Cul3, Cullin-3 in Mus musculus [Q9JLV5] (entries 1 to 189 of 379)

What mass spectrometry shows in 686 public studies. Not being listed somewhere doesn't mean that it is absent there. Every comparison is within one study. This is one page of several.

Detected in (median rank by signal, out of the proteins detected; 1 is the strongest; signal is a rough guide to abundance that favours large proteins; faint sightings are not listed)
  bone marrow-derived dendritic cells  no. 190 of 3200 (1 study)
  spermatocytes  no. 290 of 7000 (1 study)
  lens fiber cells  no. 180 of 2300 (1 study)
  cortical astrocytes  no. 350 of 6500 (1 study)
  embryo head  no. 380 of 7400 (1 study)
  sperm  no. 290 of 4200 (3 studies, 220 to 600)
  LLC cells  no. 340 of 5500 (1 study)
  NSC-34 cells  no. 380 of 6300 (1 study)
  thalamus  no. 460 of 8800 (1 study)
  mini-oocytes  no. 420 of 6000 (1 study)
  γδT17 cells  no. 450 of 6100 (1 study)
  ML-1 cells  no. 490 of 7000 (1 study)
  N9 microglia  no. 490 of 6300 (1 study)
  B16 cells  no. 460 of 5600 (1 study)
  lung fibroblasts  no. 550 of 7100 (1 study)
  spermatogonia  no. 510 of 5900 (2 studies, 460 to 560)
  spinal cord neural stem cells  no. 500 of 5400 (1 study)
  testis  no. 530 of 5200 (9 studies, middle half 440 to 980)
  cortical neurons (Mus musculus with West Nile virus)  no. 520 of 4800 (1 study)
  B16-F10 cells  no. 670 of 7400 (1 study)
  round spermatids  no. 620 of 6100 (2 studies, 320 to 920)
  forebrain  no. 690 of 7600 (1 study)
  ventral tegmental area  no. 450 of 3200 (1 study)
  MH22a cells  no. 630 of 6300 (1 study)
  lens  no. 450 of 3100 (2 studies, 420 to 490)
  activated CD4+ T cells  no. 610 of 4600 (2 studies, 480 to 740)
  circle of Willis  no. 570 of 4000 (1 study)
  prefrontal cortex  no. 690 of 5600 (4 studies, 400 to 1000)
  reticulocytes  no. 420 of 2000 (1 study)
  neural retina  no. 750 of 6200 (2 studies, 460 to 1000)
  diaphragm  no. 740 of 6100 (1 study)
  glomeruli  no. 980 of 9700 (1 study)
  iKras PDAC cells  no. 760 of 5100 (1 study)
  KPK cells  no. 640 of 3700 (1 study)
  liver sinusoidal endothelial cells  no. 860 of 6500 (1 study)
  lymph node T cells  no. 900 of 7000 (1 study)
  lineage-negative bone marrow cells  no. 720 of 4000 (1 study)
  head  no. 870 of 5800 (1 study)
  blood progenitor cells  no. 1100 of 8300 (1 study)
  cancer-associated fibroblasts  no. 880 of 5500 (1 study)
  Th2 cells  no. 1000 of 7200 (2 studies, 860 to 1100)
  midbrain  no. 860 of 5100 (1 study)
  skin fibroblasts  no. 910 of 5400 (1 study)
  cortical cultures  no. 820 of 4200 (1 study)
  cortical cultures (Mus musculus with Human alphaherpesvirus 1)  no. 810 of 4100 (1 study)
  intestinal crypts  no. 810 of 3800 (2 studies, 610 to 1000)
  hippocampal neurons  no. 1100 of 7300 (2 studies, 1100 to 1200)
  hypothalamus  no. 940 of 5000 (8 studies, middle half 820 to 1100)
  podocytes  no. 1000 of 5500 (2 studies, 860 to 1200)
  B cells  no. 1100 of 6000 (3 studies, 460 to 1300)
  muscle  no. 810 of 3500 (1 study)
  primary neurons  no. 1300 of 9200 (1 study)
  spleen  no. 1100 of 6300 (12 studies, middle half 830 to 1800)
  KP-1 cells  no. 840 of 3600 (1 study)
  MPC3 cells  no. 710 of 2500 (1 study)
  8-cell embryo  no. 620 of 1900 (4 studies, 400 to 1100)
  cerebral cortex  no. 960 of 4500 (15 studies, middle half 760 to 1100)
  MutuDC cells  no. 1100 of 6400 (1 study)
  cortex  no. 940 of 4200 (3 studies, 720 to 950)
  hippocampus  no. 950 of 4300 (42 studies, middle half 840 to 1200)
  brainstem  no. 1000 of 5000 (2 studies, 630 to 1400)
  brain  no. 980 of 4400 (43 studies, middle half 710 to 1200)
  corpus callosum  no. 1100 of 5100 (2 studies, 970 to 1100)
  activated B cells  no. 1300 of 7800 (2 studies, 1300 to 1400)
  pancreatic islets  no. 1100 of 5700 (6 studies, 700 to 1700)
  4-cell embryo  no. 620 of 1700 (4 studies, 360 to 1200)
  neural progenitor cells  no. 1000 of 4600 (2 studies, 940 to 1100)
  oocytes  no. 900 of 3600 (5 studies, 680 to 1600)
  alveolar type 2 cells  no. 930 of 3700 (1 study)
  olfactory bulb  no. 930 of 3600 (3 studies, 900 to 1400)
  cultured hippocampal neurons  no. 1000 of 4400 (1 study)
  frontal cortex  no. 1200 of 5400 (2 studies, 930 to 1400)
  2-cell embryo  no. 750 of 2200 (1 study)
  synovial fluid cells  no. 880 of 3100 (1 study)
  pericytes  no. 1100 of 5000 (1 study)
  CLU177 cells  no. 1000 of 4100 (1 study)
  retina  no. 880 of 3100 (15 studies, middle half 450 to 990)
  cortical neurons  no. 1200 of 5200 (8 studies, middle half 900 to 1300)
  LM3 cells  no. 1200 of 5800 (1 study)
  striatum  no. 1200 of 5400 (8 studies, middle half 1000 to 1300)
  Neuro-2a cells  no. 1200 of 5200 (4 studies, 940 to 2400)
  C2C12 cells  no. 1400 of 7200 (1 study)
  spleen B cells  no. 1200 of 5900 (2 studies, 1100 to 1300)
  T-cell blasts  no. 1100 of 4100 (1 study)
  IMG microglial cells  no. 1400 of 7700 (2 studies, 1100 to 1800)
  muscle satellite cells  no. 850 of 2700 (1 study)
  heart left ventricle  no. 1100 of 4600 (4 studies, 490 to 1800)
  colon epithelial cells  no. 1300 of 5800 (4 studies, 830 to 2600)
  neocortex  no. 1200 of 5100 (1 study)
  NIH-3T3 cells  no. 1200 of 4900 (7 studies, 620 to 2700)
  lung tumor  no. 1200 of 5000 (2 studies, 680 to 1700)
  nucleus pulposus  no. 1100 of 4300 (1 study)
  germinal vesicle oocytes  no. 1100 of 3800 (2 studies, 1000 to 1100)
  immortalized macrophages  no. 1200 of 4900 (1 study)
  hippocampal slice culture  no. 730 of 1800 (1 study)
  activated splenocytes  no. 1200 of 5000 (1 study)
  retinal progenitor cells  no. 1200 of 4700 (1 study)
  natural killer cells  no. 1200 of 4600 (2 studies, 900 to 1500)
  bone marrow inflammatory monocytes  no. 1400 of 6700 (1 study)
  naive CD8+ T cells  no. 1200 of 4700 (2 studies, 1100 to 1400)
  peripheral nerve  no. 980 of 2900 (1 study)
  full-grown oocytes  no. 1000 of 3200 (2 studies, 770 to 1300)
  bEnd.3 cells  no. 1300 of 5300 (2 studies, 1100 to 1600)
  spinal cord stem cell cultures  no. 1300 of 4900 (1 study)
  cortico-hippocampal neurons  no. 1100 of 3800 (1 study)
  nucleus accumbens  no. 1100 of 3600 (2 studies, 970 to 1200)
  T cells  no. 1400 of 6100 (3 studies, 1300 to 1600)
  Hepa 1-6 cells  no. 1600 of 7800 (1 study)
  spinal cord  no. 1100 of 3300 (5 studies, 730 to 1900)
  CD4+ T cells  no. 1500 of 6600 (8 studies, middle half 960 to 1800)
  small intestine  no. 1400 of 6000 (2 studies, 1300 to 1600)
  morula  no. 930 of 2400 (4 studies, 550 to 1400)
  AML12 cells  no. 1400 of 5600 (2 studies, 1100 to 1700)
  visceral adipose tissue  no. 1800 of 8700 (1 study)
  forepaw  no. 1100 of 3500 (1 study)
  aortic arch  no. 850 of 1900 (2 studies, 570 to 1100)
  late 2-cell embryo  no. 1400 of 5200 (2 studies, 1300 to 1500)
  inhibitory forebrain neurons  no. 1200 of 3800 (1 study)
  large intestine  no. 1700 of 7300 (1 study)
  tenocytes  no. 1500 of 6200 (1 study)
  subcutaneous adipose tissue  no. 1800 of 8700 (1 study)
  cytotoxic T cells  no. 1600 of 6600 (5 studies, 930 to 1600)
  rod photoreceptors  no. 640 of 1100 (1 study)
  spinal cord macrophages  no. 1800 of 8400 (1 study)
  lung neutrophils  no. 1300 of 4000 (2 studies, 770 to 1700)
  gastruloids  no. 1400 of 5000 (1 study)
  paw skin  no. 1700 of 6900 (2 studies, 1600 to 1700)
  peritoneal mast cells  no. 1400 of 4700 (1 study)
  dentate gyrus  no. 1400 of 4700 (1 study)
  CD8+ T cells  no. 1600 of 6500 (14 studies, middle half 1300 to 1800)
  embryo  no. 1500 of 5400 (2 studies, 900 to 2100)
  bone marrow pro/pre-B cells  no. 1300 of 4200 (1 study)
  dorsal root ganglion  no. 1800 of 7900 (3 studies, 920 to 2000)
  hippocampal CA pyramidal cell layer  no. 1300 of 3800 (1 study)
  Hoxb8-derived neutrophils  no. 1300 of 3900 (1 study)
  peritoneal exudate cells  no. 1400 of 4700 (1 study)
  thymus  no. 1800 of 7800 (3 studies, 1000 to 2100)
  quadriceps muscle  no. 1200 of 3100 (3 studies, 810 to 1500)
  MEF cells  no. 1500 of 5100 (1 study)
  glomerular endothelial cells  no. 1300 of 4000 (1 study)
  bone marrow neutrophils  no. 1300 of 4000 (3 studies, 1100 to 1900)
  mesangial cells  no. 1200 of 3500 (1 study)
  forebrain excitatory neurons  no. 1400 of 4700 (1 study)
  pancreas  no. 1800 of 7000 (3 studies, 1300 to 2300)
  cardiac endothelial cells  no. 990 of 2100 (1 study)
  cone photoreceptors  no. 720 of 1100 (1 study)
  mixed forebrain culture  no. 1200 of 3300 (1 study)
  back skin  no. 1300 of 3600 (1 study)
  naive CD4+ T cells  no. 1300 of 3500 (4 studies, 900 to 1400)
  preosteoclasts  no. 1600 of 5600 (1 study)
  embryonic fibroblasts  no. 1600 of 5500 (23 studies, middle half 1200 to 2000)
  CGR8 cells  no. 1700 of 6000 (1 study)
  gonadal adipose tissue  no. 1800 of 6400 (1 study)
  motor cortex  no. 1000 of 2100 (1 study)
  Th17 cells  no. 1500 of 4600 (2 studies, 980 to 2000)
  blastocyst  no. 1400 of 4300 (4 studies, 850 to 2700)
  lung  no. 1700 of 6000 (16 studies, middle half 1200 to 2000)
  dentate gyrus granule cell layer  no. 1400 of 3700 (1 study)
  embryonic stem cells  no. 1600 of 4900 (26 studies, middle half 1200 to 2000)
  bone marrow  no. 1800 of 6200 (3 studies, 990 to 2100)
  right atrium  no. 1600 of 5500 (2 studies, 1600 to 1700)
  hepatocytes  no. 1800 of 6600 (3 studies, 1200 to 2600)
  oocytes and preimplantation embryos  no. 1100 of 2600 (1 study)
  left atrium  no. 1600 of 5300 (2 studies, 1600 to 1700)
  cardiac outflow tract  no. 1800 of 6200 (1 study)
  soleus muscle  no. 1500 of 4500 (6 studies, 1100 to 2000)
  pluripotent stem cells  no. 1900 of 7000 (1 study)
  submandibular gland  no. 1400 of 3900 (1 study)
  AML cells  no. 1700 of 5600 (1 study)
  primary myoblasts  no. 1600 of 5000 (2 studies, 1200 to 2000)
  extensor digitorum longus muscle  no. 1300 of 3400 (2 studies, 990 to 1700)
  E0771 cells  no. 1800 of 6000 (1 study)
  NCU10K cells  no. 1400 of 3600 (1 study)
  liver endothelial cells  no. 1500 of 4100 (1 study)
  rectus femoris muscle  no. 1200 of 2700 (1 study)
  neural stem cells  no. 1500 of 4000 (3 studies, 1200 to 1700)
  gastrocnemius muscle  no. 1400 of 3800 (4 studies, 1200 to 1900)
  cerebellum  no. 1400 of 3600 (11 studies, middle half 1100 to 1500)
  mammary tumor cells  no. 1200 of 2800 (2 studies, 1000 to 1400)
  epididymal white adipose tissue  no. 1600 of 4800 (3 studies, 1000 to 2600)
  sciatic nerve  no. 1800 of 5500 (6 studies, 820 to 2400)
  skeletal muscle  no. 1500 of 3600 (13 studies, middle half 1100 to 1600)
  pre-B cells  no. 1300 of 3000 (2 studies, 990 to 1700)
  right ventricle  no. 1700 of 4800 (4 studies, 470 to 2500)
  Hoxb8 progenitor cells  no. 1700 of 4800 (1 study)
  preCFU-E bone marrow progenitors  no. 1600 of 4400 (1 study)
  kidney  no. 1800 of 5700 (21 studies, middle half 1300 to 2300)
  RAW264.7 cells  no. 1700 of 5100 (4 studies, 630 to 2400)
  left ventricle  no. 1700 of 4700 (6 studies, 400 to 2400)